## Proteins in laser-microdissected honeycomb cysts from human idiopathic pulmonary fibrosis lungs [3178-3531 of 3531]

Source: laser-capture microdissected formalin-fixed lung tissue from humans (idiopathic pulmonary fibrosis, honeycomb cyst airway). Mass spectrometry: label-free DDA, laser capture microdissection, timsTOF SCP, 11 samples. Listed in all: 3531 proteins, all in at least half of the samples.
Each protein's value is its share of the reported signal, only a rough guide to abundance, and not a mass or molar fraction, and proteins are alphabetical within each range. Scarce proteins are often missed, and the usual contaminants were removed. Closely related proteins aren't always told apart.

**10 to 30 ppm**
ARHGEF7 – Rho guanine nucleotide exchange factor 7 [Q14155]
ARSD – Arylsulfatase D [P51689]
CARMIL1 – F-actin-uncapping protein LRRC16A [Q5VZK9]
COG4 – Conserved oligomeric Golgi complex subunit 4 [Q9H9E3]
COL10A1 – Collagen alpha-1(X) chain [Q03692]
CRAT – Carnitine O-acetyltransferase [P43155]
CTSL – Procathepsin L [P07711]
DAP3 – Small ribosomal subunit protein mS29 [P51398]
DKC1 – H/ACA ribonucleoprotein complex subunit DKC1 [O60832]
DYNLRB2 – Dynein light chain roadblock-type 2 [Q8TF09]
EXOC1 – Exocyst complex component 1 [Q9NV70]
FHIT – Bis(5'-adenosyl)-triphosphatase [P49789]
KLK10 – Kallikrein-10 [O43240]
LRRC18 – Leucine-rich repeat-containing protein 18 [Q8N456]
NADK2 – NAD kinase 2, mitochondrial [Q4G0N4]
NUP88 – Nuclear pore complex protein Nup88 [Q99567]
PPM1F – Protein phosphatase 1F [P49593]
PPP6R1 – Serine/threonine-protein phosphatase 6 regulatory subunit 1 [Q9UPN7]
SEC11C – Signal peptidase complex catalytic subunit SEC11C [Q9BY50]
SP100 – Nuclear autoantigen Sp-100 [P23497]
SPEF2 – Sperm flagellar protein 2 [Q9C093]
STAT5A – Signal transducer and activator of transcription 5A [P42229]
STK11IP – Serine/threonine-protein kinase 11-interacting protein [Q8N1F8]
ZC3H11A – Zinc finger CCCH domain-containing protein 11A [O75152]

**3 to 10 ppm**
ABAT – 4-aminobutyrate aminotransferase, mitochondrial [P80404]
ABCC3 – ATP-binding cassette sub-family C member 3 [O15438]
ABCF3 – ATP-binding cassette sub-family F member 3 [Q9NUQ8]
ABHD16A – Phosphatidylserine lipase ABHD16A [O95870]
ACOX1 – Peroxisomal acyl-coenzyme A oxidase 1 [Q15067]
ACP6 – Lysophosphatidic acid phosphatase type 6 [Q9NPH0]
ACSL4 – Long-chain-fatty-acid--CoA ligase 4 [O60488]
AGT – Angiotensinogen [P01019]
AHCTF1 – Protein ELYS [Q8WYP5]
ALG2 – Alpha-1,3/1,6-mannosyltransferase ALG2 [Q9H553]
AMT – Aminomethyltransferase, mitochondrial [P48728]
ANKEF1 – Ankyrin repeat and EF-hand domain-containing protein 1 [Q9NU02]
ANKRD13A – Ankyrin repeat domain-containing protein 13A [Q8IZ07]
ANKRD54 – Ankyrin repeat domain-containing protein 54 [Q6NXT1]
AQP1 – Aquaporin-1 [P29972]
ARHGAP8 – Rho GTPase-activating protein 8 [P85298]
ARID1A – AT-rich interactive domain-containing protein 1A [O14497]
ARL6IP4 – ADP-ribosylation factor-like protein 6-interacting protein 4 [Q66PJ3]
ARL8A – ADP-ribosylation factor-like protein 8A [Q96BM9]
ARMC1 – Armadillo repeat-containing protein 1 [Q9NVT9]
ATG16L1 – Autophagy-related protein 16-1 [Q676U5]
ATXN3 – Ataxin-3 [P54252]
AZU1 – Azurocidin [P20160]
B4GALT1 – Beta-1,4-galactosyltransferase 1 [P15291]
BBS1 – BBSome complex member BBS1 [Q8NFJ9]
BBS9 – Protein PTHB1 [Q3SYG4]
BCKDK – Branched-chain alpha-ketoacid dehydrogenase kinase [O14874]
BCL2L13 – Bcl-2-like protein 13 [Q9BXK5]
BCO2 – Carotenoid-cleaving dioxygenase, mitochondrial [Q9BYV7]
BET1 – BET1 homolog [O15155]
BOLA2 – BolA-like protein 2 [Q9H3K6]
C11orf98 – Uncharacterized protein C11orf98 [E9PRG8]
C1S – Complement C1s subcomponent [P09871]
C4BPA – C4b-binding protein alpha chain [P04003]
C5 – Complement C5 [P01031]
C7orf57 – Uncharacterized protein C7orf57 [Q8NEG2]
CAMK2G – Calcium/calmodulin-dependent protein kinase type II subunit gamma [Q13555]
CASP7 – Caspase-7 [P55210]
CBY1 – Protein chibby homolog 1 [Q9Y3M2]
CCDC146 – Coiled-coil domain-containing protein 146 [Q8IYE0]
CCDC50 – Coiled-coil domain-containing protein 50 [Q8IVM0]
CCDC57 – Coiled-coil domain-containing protein 57 [Q2TAC2]
CCP110 – Centriolar coiled-coil protein of 110 kDa [O43303]
CD109 – CD109 antigen [Q6YHK3]
CDC16 – Cell division cycle protein 16 homolog [Q13042]
CDC42BPG – Serine/threonine-protein kinase MRCK gamma [Q6DT37]
CDK11B – Cyclin-dependent kinase 11B [P21127]
CEP164 – Centrosomal protein of 164 kDa [Q9UPV0]
CEP170 – Centrosomal protein of 170 kDa [Q5SW79]
CFAP107 – Cilia- and flagella-associated protein 107 [Q8N1D5]
CFAP74 – Cilia- and flagella-associated protein 74 [Q9C0B2]
CFAP99 – Cilia- and flagella-associated protein 99 [D6REC4]
CGNL1 – Cingulin-like protein 1 [Q0VF96]
CHIT1 – Chitotriosidase-1 [Q13231]
CKM – Creatine kinase M-type [P06732]
CLASP2 – CLIP-associating protein 2 [O75122]
CNOT2 – CCR4-NOT transcription complex subunit 2 [Q9NZN8]
COBLL1 – Cordon-bleu protein-like 1 [Q53SF7]
COG3 – Conserved oligomeric Golgi complex subunit 3 [Q96JB2]
COL5A3 – Collagen alpha-3(V) chain [P25940]
COMMD2 – COMM domain-containing protein 2 [Q86X83]
COQ7 – NADPH-dependent 3-demethoxyubiquinone 3-hydroxylase, mitochondrial [Q99807]
CPE – Carboxypeptidase E [P16870]
CRNKL1 – Crooked neck-like protein 1 [Q9BZJ0]
CSNK1E – Casein kinase I isoform epsilon [P49674]
CTPS2 – CTP synthase 2 [Q9NRF8]
CXXC1 – CXXC-type zinc finger protein 1 [Q9P0U4]
CYB5D1 – Cytochrome b5 domain-containing protein 1 [Q6P9G0]
CYBA – Cytochrome b-245 light chain [P13498]
CYFIP2 – Cytoplasmic FMR1-interacting protein 2 [Q96F07]
CYP4B1 – Cytochrome P450 4B1 [P13584]
DAG1 – Dystroglycan 1 [Q14118]
DCDC2 – Doublecortin domain-containing protein 2 [Q9UHG0]
DDX39A – ATP-dependent RNA helicase DDX39A [O00148]
DENND4C – DENN domain-containing protein 4C [Q5VZ89]
DGUOK – Deoxyguanosine kinase, mitochondrial [Q16854]
DHX16 – Pre-mRNA-splicing factor ATP-dependent RNA helicase DHX16 [O60231]
DIDO1 – Death-inducer obliterator 1 [Q9BTC0]
DNAAF10 – Dynein axonemal assembly factor 10 [Q96MX6]
DNAI3 – Dynein axonemal intermediate chain 3 [Q8IWG1]
DNAJA3 – DnaJ homolog subfamily A member 3, mitochondrial [Q96EY1]
DPF2 – Zinc finger protein ubi-d4 [Q92785]
EBP – 3-beta-hydroxysteroid-Delta(8),Delta(7)-isomerase [Q15125]
ECHDC2 – Enoyl-CoA hydratase domain-containing protein 2, mitochondrial [Q86YB7]
EFHD1 – EF-hand domain-containing protein D1 [Q9BUP0]
EIF2D – Eukaryotic translation initiation factor 2D [P41214]
ELF1 – ETS-related transcription factor Elf-1 [P32519]
ELMOD2 – ELMO domain-containing protein 2 [Q8IZ81]
ELP1 – Elongator complex protein 1 [O95163]
EMC3 – ER membrane protein complex subunit 3 [Q9P0I2]
ENDOG – Endonuclease G, mitochondrial [Q14249]
EPN2 – Epsin-2 [O95208]
EVL – Ena/VASP-like protein [Q9UI08]
EXOC2 – Exocyst complex component 2 [Q96KP1]
EXOC6 – Exocyst complex component 6 [Q8TAG9]
FAM98C – Protein FAM98C [Q17RN3]
FDFT1 – Squalene synthase [P37268]
FERMT2 – Fermitin family homolog 2 [Q96AC1]
FHL2 – Four and a half LIM domains protein 2 [Q14192]
FYTTD1 – UAP56-interacting factor [Q96QD9]
GABPA – GA-binding protein alpha chain [Q06546]
GALNT4 – Polypeptide N-acetylgalactosaminyltransferase 4 [Q8N4A0]
GAN – Gigaxonin [Q9H2C0]
GCC2 – GRIP and coiled-coil domain-containing protein 2 [Q8IWJ2]
GDA – Guanine deaminase [Q9Y2T3]
GEMIN5 – Gem-associated protein 5 [Q8TEQ6]
GET4 – Golgi to ER traffic protein 4 homolog [Q7L5D6]
GIT1 – ARF GTPase-activating protein GIT1 [Q9Y2X7]
GOLM2 – Protein GOLM2 [Q6P4E1]
GPC4 – Glypican-4 [O75487]
GSK3B – Glycogen synthase kinase-3 beta [P49841]
GSTM2 – Glutathione S-transferase Mu 2 [P28161]
GSTZ1 – Maleylacetoacetate isomerase [O43708]
GTF2B – Transcription initiation factor IIB [Q00403]
GTF2F1 – General transcription factor IIF subunit 1 [P35269]
GUK1 – Guanylate kinase [Q16774]
GYS1 – Glycogen [starch] synthase, muscle [P13807]
HDHD3 – Haloacid dehalogenase-like hydrolase domain-containing protein 3 [Q9BSH5]
HECTD3 – E3 ubiquitin-protein ligase HECTD3 [Q5T447]
HIP1 – Huntingtin-interacting protein 1 [O00291]
HK2 – Hexokinase-2 [P52789]
HK3 – Hexokinase-3 [P52790]
HMGN4 – High mobility group nucleosome-binding domain-containing protein 4 [O00479]
HOATZ – Cilia- and flagella-associated protein HOATZ [Q6PI97]
HPCAL1 – Hippocalcin-like protein 1 [P37235]
HRG – Histidine-rich glycoprotein [P04196]
HSP90AB4P – Putative heat shock protein HSP 90-beta 4 [Q58FF6]
HTATIP2 – Protein HTATIP2 [Q9BUP3]
HTT – Huntingtin [P42858]
IFIT2 – Interferon-induced protein with tetratricopeptide repeats 2 [P09913]
IFT22 – Intraflagellar transport protein 22 homolog [Q9H7X7]
IFT46 – Intraflagellar transport protein 46 homolog [Q9NQC8]
IFT80 – Intraflagellar transport protein 80 homolog [Q9P2H3]
IGBP1 – Immunoglobulin-binding protein 1 [P78318]
IGFBP7 – Insulin-like growth factor-binding protein 7 [Q16270]
IGHV1-2 – Immunoglobulin heavy variable 1-2 [P23083]
IGHV3-49 – Immunoglobulin heavy variable 3-49 [A0A0A0MS15]
IGKV4-1 – Immunoglobulin kappa variable 4-1 [P06312]
IGLV3-10 – Immunoglobulin lambda variable 3-10 [A0A075B6K4]
IGLV8-61 – Immunoglobulin lambda variable 8-61 [A0A075B6I0]
IKBIP – Inhibitor of nuclear factor kappa-B kinase-interacting protein [Q70UQ0]
INPP4B – Inositol polyphosphate 4-phosphatase type II [O15327]
IQUB – IQ motif and ubiquitin-like domain-containing protein [Q8NA54]
ISY1 – Pre-mRNA-splicing factor ISY1 homolog [Q9ULR0]
ITPR1 – Inositol 1,4,5-trisphosphate-gated calcium channel ITPR1 [Q14643]
ITPR2 – Inositol 1,4,5-trisphosphate-gated calcium channel ITPR2 [Q14571]
JMJD7 – Bifunctional peptidase and (3S)-lysyl hydroxylase JMJD7 [P0C870]
JPT1 – Jupiter microtubule associated homolog 1 [Q9UK76]
KCTD14 – BTB/POZ domain-containing protein KCTD14 [Q9BQ13]
KIF19 – Kinesin-like protein KIF19 [Q2TAC6]
KIF3A – Kinesin-like protein KIF3A [Q9Y496]
LACTB – Serine beta-lactamase-like protein LACTB, mitochondrial [P83111]
LARP7 – La-related protein 7 [Q4G0J3]
LCLAT1 – Lysocardiolipin acyltransferase 1 [Q6UWP7]
LGALS8 – Galectin-8 [O00214]
LIMD1 – LIM domain-containing protein 1 [Q9UGP4]
LIPA – Lysosomal acid lipase/cholesteryl ester hydrolase [P38571]
LRRC51 – Leucine-rich repeat-containing protein 51 [Q96E66]
LRRC71 – Leucine-rich repeat-containing protein 71 [Q8N4P6]
LUZP1 – Leucine zipper protein 1 [Q86V48]
LYRM4 – LYR motif-containing protein 4 [Q9HD34]
M6PR – Cation-dependent mannose-6-phosphate receptor [P20645]
MAN2B1 – Lysosomal alpha-mannosidase [O00754]
MAP2K1 – Dual specificity mitogen-activated protein kinase kinase 1 [Q02750]
MAPKAPK2 – MAP kinase-activated protein kinase 2 [P49137]
MBNL2 – Muscleblind-like protein 2 [Q5VZF2]
MCAT – Malonyl-CoA-acyl carrier protein transacylase, mitochondrial [Q8IVS2]
MEAK7 – MTOR-associated protein MEAK7 [Q6P9B6]
METTL3 – N(6)-adenosine-methyltransferase catalytic subunit METTL3 [Q86U44]
MFAP1 – Microfibrillar-associated protein 1 [P55081]
MIB1 – E3 ubiquitin-protein ligase MIB1 [Q86YT6]
MIOS – GATOR2 complex protein MIOS [Q9NXC5]
MKS1 – Tectonic-like complex member MKS1 [Q9NXB0]
MLH1 – DNA mismatch repair protein Mlh1 [P40692]
MMAA – Methylmalonic aciduria type A protein, mitochondrial [Q8IVH4]
MON2 – Protein MON2 homolog [Q7Z3U7]
MROH1 – Maestro heat-like repeat-containing protein family member 1 [Q8NDA8]
MRPL14 – Large ribosomal subunit protein uL14m [Q6P1L8]
MRPL15 – Large ribosomal subunit protein uL15m [Q9P015]
MRPL17 – Large ribosomal subunit protein bL17m [Q9NRX2]
MRPL23 – Large ribosomal subunit protein uL23m [Q16540]
MRPL37 – Large ribosomal subunit protein mL37 [Q9BZE1]
MRPL46 – Large ribosomal subunit protein mL46 [Q9H2W6]
MRPL48 – Large ribosomal subunit protein mL48 [Q96GC5]
MRPS16 – Small ribosomal subunit protein bS16m [Q9Y3D3]
MRPS30 – Large ribosomal subunit protein mL65 [Q9NP92]
MRPS31 – Small ribosomal subunit protein mS31 [Q92665]
MSH6 – DNA mismatch repair protein Msh6 [P52701]
MTX3 – Metaxin-3 [Q5HYI7]
MYCBP2 – E3 ubiquitin-protein ligase MYCBP2 [O75592]
MYCBPAP – MYCBP-associated protein [Q8TBZ2]
MYO1G – Unconventional myosin-Ig [B0I1T2]
NDUFAF3 – NADH dehydrogenase [ubiquinone] 1 alpha subcomplex assembly factor 3 [Q9BU61]
NECAP2 – Adaptin ear-binding coat-associated protein 2 [Q9NVZ3]
NEK1 – Serine/threonine-protein kinase Nek1 [Q96PY6]
NGLY1 – Peptide-N(4)-(N-acetyl-beta-glucosaminyl)asparagine amidase [Q96IV0]
NIPBL – Nipped-B-like protein [Q6KC79]
NPHP1 – Nephrocystin-1 [O15259]
NPNT – Nephronectin [Q6UXI9]
NT5E – 5'-nucleotidase [P21589]
NUDCD1 – NudC domain-containing protein 1 [Q96RS6]
NUDT18 – 8-oxo-dGDP phosphatase NUDT18 [Q6ZVK8]
NUDT3 – Diphosphoinositol polyphosphate phosphohydrolase 1 [O95989]
NUP43 – Nucleoporin Nup43 [Q8NFH3]
OAS2 – 2'-5'-oligoadenylate synthase 2 [P29728]
OGA – Protein O-GlcNAcase [O60502]
OMA1 – Metalloendopeptidase OMA1, mitochondrial [Q96E52]
OSBPL8 – Oxysterol-binding protein-related protein 8 [Q9BZF1]
PANK2 – Pantothenate kinase 2, mitochondrial [Q9BZ23]
PANK4 – 4'-phosphopantetheine phosphatase [Q9NVE7]
PAPOLA – Poly(A) polymerase alpha [P51003]
PARD6B – Partitioning defective 6 homolog beta [Q9BYG5]
PC – Pyruvate carboxylase, mitochondrial [P11498]
PDS5B – Sister chromatid cohesion protein PDS5 homolog B [Q9NTI5]
PEX11B – Peroxisomal membrane protein 11B [O96011]
PEX3 – Peroxisomal biogenesis factor 3 [P56589]
PHIP – PH-interacting protein [Q8WWQ0]
PI4KA – Phosphatidylinositol 4-kinase alpha [P42356]
PICK1 – PRKCA-binding protein [Q9NRD5]
PIERCE1 – Piercer of microtubule wall 1 protein [Q5BN46]
PIERCE2 – Piercer of microtubule wall 2 protein [H3BRN8]
PIH1D2 – PIH1 domain-containing protein 2 [Q8WWB5]
PIK3C2A – Phosphatidylinositol 4-phosphate 3-kinase C2 domain-containing subunit alpha [O00443]
PIP4K2B – Phosphatidylinositol 5-phosphate 4-kinase type-2 beta [P78356]
POFUT1 – GDP-fucose protein O-fucosyltransferase 1 [Q9H488]
PPIE – Peptidyl-prolyl cis-trans isomerase E [Q9UNP9]
PPP6C – Serine/threonine-protein phosphatase 6 catalytic subunit [O00743]
PREB – Guanine nucleotide-exchange factor SEC12 [Q9HCU5]
PRKAR2B – cAMP-dependent protein kinase type II-beta regulatory subunit [P31323]
PROM1 – Prominin-1 [O43490]
PSAPL1 – Proactivator polypeptide-like 1 [Q6NUJ1]
PSMG2 – Proteasome assembly chaperone 2 [Q969U7]
PTGES2 – Prostaglandin E synthase 2 [Q9H7Z7]
PTPRC – Receptor-type tyrosine-protein phosphatase C [P08575]
PTPRK – Receptor-type tyrosine-protein phosphatase kappa [Q15262]
PUS1 – Pseudouridylate synthase 1 homolog [Q9Y606]
PYCR1 – Pyrroline-5-carboxylate reductase 1, mitochondrial [P32322]
PYCR2 – Pyrroline-5-carboxylate reductase 2 [Q96C36]
RAB12 – Ras-related protein Rab-12 [Q6IQ22]
RAB2B – Ras-related protein Rab-2B [Q8WUD1]
RABGAP1 – Rab GTPase-activating protein 1 [Q9Y3P9]
RAP1A – Ras-related protein Rap-1A [P62834]
RBM12B – RNA-binding protein 12B [Q8IXT5]
RBM4B – RNA-binding protein 4B [Q9BQ04]
REPS2 – RalBP1-associated Eps domain-containing protein 2 [Q8NFH8]
RHOT1 – Mitochondrial Rho GTPase 1 [Q8IXI2]
RNASE1 – Ribonuclease pancreatic [P07998]
RNF170 – E3 ubiquitin-protein ligase RNF170 [Q96K19]
RPA3 – Replication protein A 14 kDa subunit [P35244]
RPGR – X-linked retinitis pigmentosa GTPase regulator [Q92834]
RPRD2 – Regulation of nuclear pre-mRNA domain-containing protein 2 [Q5VT52]
RPS6KA5 – Ribosomal protein S6 kinase alpha-5 [O75582]
SAFB2 – Scaffold attachment factor B2 [Q14151]
SDC1 – Syndecan-1 [P18827]
SDSL – Serine dehydratase-like [Q96GA7]
SEC62 – Translocation protein SEC62 [Q99442]
SEL1L3 – Protein sel-1 homolog 3 [Q68CR1]
SEPTIN6 – Septin-6 [Q14141]
SERPINA7 – Thyroxine-binding globulin [P05543]
SERPINB10 – Serpin B10 [P48595]
SH3KBP1 – SH3 domain-containing kinase-binding protein 1 [Q96B97]
SH3PXD2B – SH3 and PX domain-containing protein 2B [A1X283]
SHPK – Sedoheptulokinase [Q9UHJ6]
SIRT2 – NAD-dependent protein deacetylase sirtuin-2 [Q8IXJ6]
SLC12A2 – Solute carrier family 12 member 2 [P55011]
SMAD2 – Mothers against decapentaplegic homolog 2 [Q15796]
SMAP1 – Stromal membrane-associated protein 1 [Q8IYB5]
SMARCB1 – SWI/SNF-related matrix-associated actin-dependent regulator of chromatin subfamily B member 1 [Q12824]
SMARCD1 – SWI/SNF-related matrix-associated actin-dependent regulator of chromatin subfamily D member 1 [Q96GM5]
SMPD3 – Sphingomyelin phosphodiesterase 3 [Q9NY59]
SPAG8 – Sperm-associated antigen 8 [Q99932]
SRGAP3 – SLIT-ROBO Rho GTPase-activating protein 3 [O43295]
STAT6 – Signal transducer and activator of transcription 6 [P42226]
STBD1 – Starch-binding domain-containing protein 1 [O95210]
STOML3 – Stomatin-like protein 3 [Q8TAV4]
STRIP1 – Striatin-interacting protein 1 [Q5VSL9]
STX8 – Syntaxin-8 [Q9UNK0]
SUMF1 – Formylglycine-generating enzyme [Q8NBK3]
TACC2 – Transforming acidic coiled-coil-containing protein 2 [O95359]
TAF5 – Transcription initiation factor TFIID subunit 5 [Q15542]
TARS2 – Threonine--tRNA ligase, mitochondrial [Q9BW92]
TBC1D8B – TBC1 domain family member 8B [Q0IIM8]
TEX264 – Testis-expressed protein 264 [Q9Y6I9]
THOC6 – THO complex subunit 6 [Q86W42]
TIA1 – Cytotoxic granule associated RNA binding protein TIA1 [P31483]
TIGAR – Fructose-2,6-bisphosphatase TIGAR [Q9NQ88]
TMED5 – Transmembrane emp24 domain-containing protein 5 [Q9Y3A6]
TMEM126A – Transmembrane protein 126A [Q9H061]
TOM1L1 – TOM1-like protein 1 [O75674]
TOR1A – Torsin-1A [O14656]
TOR1AIP2 – Torsin-1A-interacting protein 2 [Q8NFQ8]
TPM2 – Tropomyosin beta chain [P07951]
TPMT – Thiopurine S-methyltransferase [P51580]
TRADD – Tumor necrosis factor receptor type 1-associated DEATH domain protein [Q15628]
TRAPPC4 – Trafficking protein particle complex subunit 4 [Q9Y296]
TRIM3 – Tripartite motif-containing protein 3 [O75382]
TRIM56 – E3 ubiquitin-protein ligase TRIM56 [Q9BRZ2]
TRMT1L – tRNA (guanine(27)-N(2))-dimethyltransferase [Q7Z2T5]
TRPM4 – Transient receptor potential cation channel subfamily M member 4 [Q8TD43]
TTC38 – Tetratricopeptide repeat protein 38 [Q5R3I4]
TTC9 – Tetratricopeptide repeat protein 9A [Q92623]
UBAC2 – Ubiquitin-associated domain-containing protein 2 [Q8NBM4]
UBL3 – Ubiquitin-like protein 3 [O95164]
UBXN6 – UBX domain-containing protein 6 [Q9BZV1]
UMAD1 – UBAP1-MVB12-associated (UMA)-domain containing protein 1 [C9J7I0]
UQCC2 – Ubiquinol-cytochrome c reductase complex assembly factor 2 [Q9BRT2]
USP10 – Ubiquitin carboxyl-terminal hydrolase 10 [Q14694]
USP8 – Ubiquitin carboxyl-terminal hydrolase 8 [P40818]
VPS13A – Intermembrane lipid transfer protein VPS13A [Q96RL7]
WASH6P – WAS protein family homolog 6 [Q9NQA3]
WTAP – Pre-mRNA-splicing regulator WTAP [Q15007]
XAB2 – Pre-mRNA-splicing factor SYF1 [Q9HCS7]
XRCC1 – DNA repair protein XRCC1 [P18887]
XRN1 – 5'-3' exoribonuclease 1 [Q8IZH2]
ZC3H4 – Zinc finger CCCH domain-containing protein 4 [Q9UPT8]
ZNRF2 – E3 ubiquitin-protein ligase ZNRF2 [Q8NHG8]
ZPR1 – Zinc finger protein ZPR1 [O75312]

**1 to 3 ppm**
ATG5 – Autophagy protein 5 [Q9H1Y0]
ATP6V0A4 – V-type proton ATPase 116 kDa subunit a 4 [Q9HBG4]
CEP83 – Centrosomal protein of 83 kDa [Q9Y592]
CHP1 – Calcineurin B homologous protein 1 [Q99653]
DHRS9 – Dehydrogenase/reductase SDR family member 9 [Q9BPW9]
IL16 – Pro-interleukin-16 [Q14005]
IMUP – Immortalization up-regulated protein [Q9GZP8]
PDCL3 – Phosducin-like protein 3 [Q9H2J4]
RELCH – RAB11-binding protein RELCH [Q9P260]
SLC22A4 – Solute carrier family 22 member 4 [Q9H015]
SLU7 – Pre-mRNA-splicing factor SLU7 [O95391]
TRAM1 – Translocating chain-associated membrane protein 1 [Q15629]
TRIP6 – Thyroid receptor-interacting protein 6 [Q15654]